Disulfide isomerase (NCU00813), Neurospora crassa

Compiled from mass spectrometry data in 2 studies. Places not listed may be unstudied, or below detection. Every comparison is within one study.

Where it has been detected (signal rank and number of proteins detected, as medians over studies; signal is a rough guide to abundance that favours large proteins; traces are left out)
- conidia; #510 of 3600 (1 study)
- mycelium; #640 of 3600 (1 study)
- cultured cells; #860 of 3600 (1 study)